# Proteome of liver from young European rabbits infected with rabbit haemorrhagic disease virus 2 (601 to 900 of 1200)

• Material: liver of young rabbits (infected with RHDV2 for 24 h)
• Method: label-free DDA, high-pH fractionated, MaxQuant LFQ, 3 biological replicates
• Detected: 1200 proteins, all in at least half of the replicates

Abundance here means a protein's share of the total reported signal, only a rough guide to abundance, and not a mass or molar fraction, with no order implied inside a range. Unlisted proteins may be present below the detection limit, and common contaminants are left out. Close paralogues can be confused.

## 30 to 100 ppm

| id | name |
| --- | --- |
| A0A5F9CAW7 | Dihydrolipoyllysine-residue succinyltransferase component of 2-oxoglutarate dehydrogenase complex, mitochondrial |
| A0A5F9CJJ5 | HATPase_c domain-containing protein |
| A0A5F9CL34 | nucleoside diphosphate phosphatase |
| A0A5F9CU63 | Glycerol kinase |
| A0A5F9CUT3 | ATP synthase F(0) complex subunit B1, mitochondrial |
| A0A5F9D3Y0 | SEC24 homolog C, COPII coat complex component |
| A0A5F9D4V6 | TNF receptor associated protein 1 |
| A0A5F9D7Z7 | Carbonic anhydrase |
| A0A5F9DAA7 | Thioredoxin domain-containing protein |
| A0A5F9DBZ6 | RNA-binding protein EWS |
| A0A5F9DDV3 | Malignant T-cell-amplified sequence |
| A0A5F9DJ89 | 2-iminobutanoate/2-iminopropanoate deaminase |
| A0A5F9DMZ7 | unspecific monooxygenase |
| A0A5F9DPQ6 | NAC-A/B domain-containing protein |
| A1CF | APOBEC1 complementation factor |
| AARS | Alanine--tRNA ligase |
| ABCE1 | ATP-binding cassette sub-family E member 1 |
| ABHD10 | Abhydrolase domain containing 10 |
| ACOT4 | Acyl-CoA thioesterase 4 |
| ACOT8 | Acyl-CoA thioesterase 8 |
| ADAR | Adenosine deaminase RNA specific |
| AGMAT | Agmatinase |
| AHSG | Alpha-2-HS-glycoprotein |
| AK2 | Adenylate kinase 2, mitochondrial |
| ALDOA | Fructose-bisphosphate aldolase A |
| APEX1 | DNA-(apurinic or apyrimidinic site) endonuclease |
| APOA1 | Apolipoprotein A-I |
| ATP1A1 | Sodium/potassium-transporting ATPase subunit alpha-1 |
| ATP6V1A | H(+)-transporting two-sector ATPase |
| ATP6V1B2 | Vacuolar proton pump subunit B |
| ATXN2 | Ataxin 2 |
| BCKDHA | 2-oxoisovalerate dehydrogenase subunit alpha |
| BCKDHB | Branched chain keto acid dehydrogenase E1 subunit beta |
| BPNT1 | 3(2), 5-bisphosphate nucleotidase 1 |
| CCAR1 | Cell division cycle and apoptosis regulator 1 |
| CCAR2 | Cell cycle and apoptosis regulator 2 |
| CCDC30 | Coiled-coil domain containing 30 |
| CCT5 | Chaperonin containing TCP1 subunit 5 |
| CHDH | Choline dehydrogenase |
| CLYBL | Citrate lyase beta like |
| CMPK2 | dTMP kinase |
| COMT | Catechol-O-methyltransferase |
| COPB1 | Coatomer subunit beta |
| COPG1 | Coatomer subunit gamma |
| CSAD | Cysteine sulfinic acid decarboxylase |
| CTNNA1 | Catenin alpha-1 |
| CYP2B4 | Cytochrome P450 2B4 |
| CYP2B5 | Cytochrome P450 2B5 |
| CYP2C1 | Cytochrome P450 2C1 |
| CYP2C14 | Cytochrome P450 2C14 |
| DDB1 | DNA damage-binding protein 1 |
| DDC | Dopa decarboxylase |
| DDX1 | ATP-dependent RNA helicase DDX1 |
| DDX18 | RNA helicase |
| DDX39B | RNA helicase |
| DHTKD1 | Dehydrogenase E1 and transketolase domain containing 1 |
| DHX9 | RNA helicase |
| DLAT | Acetyltransferase component of pyruvate dehydrogenase complex |
| DNM1L | Dynamin-1-like protein |
| DSP | Desmoplakin |
| ECHDC2 | Enoyl-CoA hydratase domain containing 2 |
| EIF3C | Eukaryotic translation initiation factor 3 subunit C |
| EIF3E | Eukaryotic translation initiation factor 3 subunit E |
| EIF3H | Eukaryotic translation initiation factor 3 subunit H |
| EIF3L | Eukaryotic translation initiation factor 3 subunit L |
| ETNPPL | Ethanolamine-phosphate phospho-lyase |
| EZR | Ezrin |
| FAHD2A | Fumarylacetoacetate hydrolase domain containing 2A |
| FAM120A | Family with sequence similarity 120A |
| FAM98A | Family with sequence similarity 98 member A |
| FERMT2 | Fermitin family member 2 |
| FN1 | Fibronectin |
| FN3K | Protein-ribulosamine 3-kinase |
| G1SMY3 | Acyltransferase |
| G1SNB4 | Glycoside hydrolase family 65 central catalytic domain-containing protein |
| G1SQK1 | SERPIN domain-containing protein |
| G1SSJ7 | Prohibitin |
| G1ST34 | RRM domain-containing protein |
| G1SXG8 | Peptidylprolyl isomerase |
| G1SYQ5 | Coatomer subunit delta |
| G1SZ16 | Thioredoxin-disulfide reductase |
| G1T974 | Glyco_hydro_63N domain-containing protein |
| G1TB64 | MCD domain-containing protein |
| G1TJG3 | K Homology domain-containing protein |
| G1TQB6 | Interferon-induced transmembrane protein 3 |
| G1TWS0 | CDP-diacylglycerol--inositol 3-phosphatidyltransferase |
| G1U5N5 | Lactamase_B domain-containing protein |
| G1U799 | Glutathione transferase |
| G1U7S9 | High mobility group nucleosome binding domain 1 |
| G1U891 | Trifunctional enzyme subunit beta, mitochondrial |
| G1U9R0 | GST class-pi |
| G6PD | Glucose-6-phosphate 1-dehydrogenase |
| GALE | 3-hydroxy-3-methylglutarate-CoA lyase |
| GAR1 | H/ACA ribonucleoprotein complex subunit |
| GLDC | Glycine cleavage system P protein |
| GNPDA1 | Glucosamine-6-phosphate isomerase |
| GPHN | Molybdopterin molybdenumtransferase |
| GSN | Actin-depolymerizing factor |
| HAL | Histidine ammonia-lyase |
| HERC4 | HECT and RLD domain containing E3 ubiquitin protein ligase 4 |
| HIBCH | 3-hydroxyisobutyryl-CoA hydrolase, mitochondrial |
| HMGCS1 | 3-hydroxy-3-methylglutaryl coenzyme A synthase |
| HNRNPC | Heterogeneous nuclear ribonucleoprotein C |
| IDO2 | Indoleamine 2,3-dioxygenase 2 |
| KHDRBS1 | KH RNA binding domain containing, signal transduction associated 1 |
| LARP1 | La ribonucleoprotein 1, translational regulator |
| LCP1 | Lymphocyte cytosolic protein 1 |
| LGALS3BP | Galectin-3-binding protein |
| LOC100350872 | Bile acid-CoA:amino acid N-acyltransferase |
| LRPPRC | Leucine rich pentatricopeptide repeat containing |
| LRRC59 | Leucine rich repeat containing 59 |
| MRI1 | Methylthioribose-1-phosphate isomerase |
| MYO1C | Myosin IC |
| NARS1 | Asparaginyl-tRNA synthetase 1 |
| NDUFA9 | NADH:ubiquinone oxidoreductase subunit A9 |
| NQO1 | NAD(P)H quinone dehydrogenase 1 |
| NSF | Vesicle-fusing ATPase |
| OLA1 | Obg-like ATPase 1 |
| PAFAH1B3 | Platelet activating factor acetylhydrolase 1b catalytic subunit 3 |
| PAFAH2 | Platelet-activating factor acetylhydrolase |
| PCBP1 | Poly(rC)-binding protein 1 |
| PDHA1 | Pyruvate dehydrogenase E1 component subunit alpha |
| PDHB | Pyruvate dehydrogenase E1 component subunit beta |
| PEBP1 | Phosphatidylethanolamine-binding protein 1 |
| PFKM | ATP-dependent 6-phosphofructokinase, muscle type |
| PFKP | ATP-dependent 6-phosphofructokinase, platelet type |
| PGM2 | Phosphoglucomutase 2 |
| PITPNB | Phosphatidylinositol transfer protein beta |
| PKM | Pyruvate kinase PKM |
| PLS1 | Plastin 1 |
| PNPT1 | Polynucleotide phosphorylase 1 |
| PPIB | Peptidyl-prolyl cis-trans isomerase |
| PRDX4 | Peroxiredoxin 4 |
| PSMA4 | Proteasome subunit alpha type |
| PSMB4 | Proteasome subunit beta |
| PSMD12 | Proteasome 26S subunit, non-ATPase 12 |
| PSMD3 | Proteasome 26S subunit, non-ATPase 3 |
| PSPC1 | Paraspeckle component 1 |
| PTBP3 | Polypyrimidine tract binding protein 3 |
| PYROXD2 | Pyridine nucleotide-disulphide oxidoreductase domain 2 |
| QARS1 | Glutaminyl-tRNA synthetase |
| RAB7A | Ras-related protein Rab-7a |
| RBM39 | RNA binding motif protein 39 |
| RMND1 | Required for meiotic nuclear division 1 homolog |
| RPL10 | Large ribosomal subunit protein uL16 |
| RPS19 | Small ribosomal subunit protein eS19 |
| RPS20 | Small ribosomal subunit protein uS10 |
| RSL1D1 | Ribosomal L1 domain containing 1 |
| RTCB | RNA-splicing ligase RtcB homolog |
| SARS1 | Serine--tRNA ligase, cytoplasmic |
| SDHB | Iron-sulfur subunit of complex II |
| SEC24A | SEC24 homolog A, COPII coat complex component |
| SEC24D | SEC24 homolog D, COPII coat complex component |
| SEPSECS | O-phosphoseryl-tRNA(Sec) selenium transferase |
| SEPTIN11 | Septin 11 |
| SEPTIN2 | Septin-2 |
| SERPINA1 | SERPIN domain-containing protein |
| SERPINH1 | Collagen-binding protein |
| SF3A1 | Splicing factor 3a subunit 1 |
| SF3B2 | Splicing factor 3b subunit 2 |
| SFXN1 | Sidoreflexin |
| SLC25A11 | Solute carrier family 25 member 11 |
| SPTAN1 | Spectrin alpha, non-erythrocytic 1 |
| SPTBN1 | Spectrin beta chain |
| SRPRA | SRP receptor subunit alpha |
| STAT1 | Signal transducer and activator of transcription |
| SUGCT | Succinyl-CoA:glutarate-CoA transferase |
| TCERG1 | Transcription elongation regulator 1 |
| THNSL1 | Threonine synthase like 1 |
| THNSL2 | Threonine synthase-like 2 |
| TOMM70 | Translocase of outer mitochondrial membrane 70 |
| TOP1 | DNA topoisomerase I |
| TOP2B | DNA topoisomerase 2 |
| TPI1 | Triosephosphate isomerase |
| TPP2 | Tripeptidyl-peptidase 2 |
| TUBB4A | Tubulin beta chain |
| TYMP | Thymidine phosphorylase |
| UQCRC1 | Ubiquinol-cytochrome c reductase core protein 1 |
| UROD | Uroporphyrinogen decarboxylase |
| USO1 | USO1 vesicle transport factor |
| VCL | Metavinculin |
| VPS26A | VPS26, retromer complex component A |
| VPS35 | Vacuolar protein sorting-associated protein 35 |
| VTN | Vitronectin |
| WARS1 | Tryptophan--tRNA ligase, cytoplasmic |
| WDR1 | WD repeat domain 1 |
| XDH | Xanthine dehydrogenase |
| YBX3 | Y-box binding protein 3 |
| YWHAE | Tyrosine 3-monooxygenase/tryptophan 5-monooxygenase activation protein epsilon |
| ZNF207 | Zinc finger protein 207 |

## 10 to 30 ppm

| id | name |
| --- | --- |
| A0A5F9CB11 | UBC core domain-containing protein |
| A0A5F9CPK6 | RRM domain-containing protein |
| A0A5F9CTB0 | Actin-depolymerizing factor |
| A0A5F9DEB4 | Alpha-mannosidase |
| A0A5F9DH17 | Septin-type G domain-containing protein |
| A0A5F9DTX7 | 3Beta_HSD domain-containing protein |
| A0A5F9DTZ5 | Ras GTPase-activating protein-binding protein 1 |
| ABCD3 | ATP binding cassette subfamily D member 3 |
| ACP6 | Acid phosphatase 6, lysophosphatidic |
| ACSS3 | Propionate--CoA ligase |
| ALOX15 | Polyunsaturated fatty acid lipoxygenase ALOX15 |
| ANXA4 | Annexin |
| AP3B1 | AP-3 complex subunit beta |
| API5 | Apoptosis inhibitor 5 |
| ATIC | 5-aminoimidazole-4-carboxamide ribonucleotide formyltransferase |
| ATL3 | Atlastin GTPase 3 |
| ATP1B3 | Sodium/potassium-transporting ATPase subunit beta-3 |
| AUH | AU RNA binding methylglutaconyl-CoA hydratase |
| BPHL | Biphenyl hydrolase like |
| C11orf54 | Chromosome 11 open reading frame 54 |
| CCNT2 | 2-amino-3-carboxymuconate-6-semialdehyde decarboxylase |
| CMPK1 | UMP-CMP kinase |
| COPS7A | COP9 signalosome subunit 7A |
| CPSF6 | Cleavage and polyadenylation specificity factor subunit 6 |
| CSNK1A1 | Casein kinase I isoform alpha |
| CYP2C16 | Cytochrome P450 2C16 |
| CYP4A5 | Cytochrome P450 4A5 |
| DDX6 | RNA helicase |
| DEK | DEK proto-oncogene |
| DERA | 2-deoxy-D-ribose 5-phosphate aldolase |
| DKC1 | Dyskerin pseudouridine synthase 1 |
| DNM2 | Dynamin GTPase |
| EBNA1BP2 | EBNA1 binding protein 2 |
| ECHDC1 | Ethylmalonyl-CoA decarboxylase 1 |
| EEFSEC | Eukaryotic elongation factor, selenocysteine-tRNA specific |
| EIF2A | Eukaryotic translation initiation factor 2A |
| EIF2S1 | Eukaryotic translation initiation factor 2 subunit 1 |
| EIF3B | Eukaryotic translation initiation factor 3 subunit B |
| ERO1A | Endoplasmic reticulum oxidoreductase 1 alpha |
| ERP29 | Endoplasmic reticulum resident protein 29 |
| ETF1 | Eukaryotic peptide chain release factor subunit 1 |
| F12 | Coagulation factor XII |
| FETUB | Fetuin B |
| FGB | Fibrinogen beta chain |
| FGG | Fibrinogen gamma chain |
| FUCA1 | Alpha-L-fucosidase |
| G1SHC5 | Regulator of chromosome condensation |
| G1SIF7 | DDB1- and CUL4-associated factor 11 |
| G1SLK2 | AAA domain-containing protein |
| G1SV35 | 5-AMP-activated protein kinase subunit gamma-1 |
| G1T5D3 | Nicotinamide phosphoribosyltransferase |
| G1TMZ2 | Ribosomal_S7 domain-containing protein |
| G1TQF7 | TPR_REGION domain-containing protein |
| G1TS93 | Protein phosphatase 1 regulatory subunit 22 |
| GDI1 | Rab GDP dissociation inhibitor |
| GFM1 | Elongation factor G, mitochondrial |
| GPT2 | Glutamic--pyruvic transaminase 2 |
| HMGB1 | High-mobility group box 1 (Predicted) |
| HNRNPD | Heterogeneous nuclear ribonucleoprotein D |
| HSPH1 | Heat shock 110 kDa protein |
| IQGAP1 | IQ motif containing GTPase activating protein 1 |
| ITIH4 | Uncharacterized protein |
| LOC100354839 | CAF17 C-terminal domain-containing protein |
| LONP2 | Lon protease homolog 2, peroxisomal |
| LPCAT3 | Lysophosphatidylcholine acyltransferase 3 |
| MCCC2 | Methylcrotonoyl-CoA carboxylase 2 |
| MECP2 | Methyl-CpG-binding protein 2 |
| MECR | Mitochondrial trans-2-enoyl-CoA reductase |
| MRPL37 | Mitochondrial ribosomal protein L37 |
| MYLK | Myosin light chain kinase, smooth muscle |
| NADK | NAD(+) kinase |
| NAGLU | N-acetyl-alpha-glucosaminidase |
| NDUFS1 | NADH-ubiquinone oxidoreductase 75 kDa subunit, mitochondrial |
| NPEPL1 | Aminopeptidase like 1 |
| OSBP | Oxysterol-binding protein 1 |
| PARK7 | Maillard deglycase |
| PCK1 | Phosphoenolpyruvate carboxykinase (GTP) |
| PDS5B | PDS5 cohesin associated factor B |
| PFAS | Formylglycinamide ribonucleotide amidotransferase |
| PGM3 | Phosphoacetylglucosamine mutase |
| PLBD1 | Phospholipase B-like |
| POLDIP2 | DNA polymerase delta interacting protein 2 |
| POLDIP3 | DNA polymerase delta interacting protein 3 |
| PPP2CA/PPP2CB | Serine/threonine-protein phosphatase 2A catalytic subunit alpha isoform |
| PRKAA2 | Acetyl-CoA carboxylase kinase |
| PSMC6 | Proteasome 26S subunit, ATPase 6 |
| PTER | Parathion hydrolase-related protein |
| RAB2A | Ras-related protein Rab-2A |
| RBM25 | RNA binding motif protein 25 |
| RCC2 | Regulator of chromosome condensation 2 |
| SART3 | Spliceosome associated factor 3, U4/U6 recycling protein |
| SEC63 | SEC63 homolog, protein translocation regulator |
| SEPHS1 | Selenide, water dikinase |
| SERPINB10 | Serpin family B member 10 |
| SERPINC1 | Antithrombin-III |
| SLC25A10 | Solute carrier family 25 member 10 |
| SNRPA | U1 small nuclear ribonucleoprotein A |
| SRP68 | Signal recognition particle subunit SRP68 |
| SRSF3 | Serine and arginine rich splicing factor 3 |
| SSR4 | Signal sequence receptor subunit delta |
| STAU1 | Staufen double-stranded RNA binding protein 1 |
| THRAP3 | Thyroid hormone receptor associated protein 3 |
| TTC38 | Tetratricopeptide repeat protein 38 |
| TUBB3 | Tubulin beta chain |
| TXNRD1 | Thioredoxin-disulfide reductase |
| U3KLZ3 | Heterogeneous nuclear ribonucleoprotein A3 |
| U3KM06 | UDP-glucuronosyltransferase |
| URAD | Parahox neighbor |
| USP39 | Ubiquitin specific peptidase 39 |
| XRCC6 | ATP-dependent DNA helicase 2 subunit 1 |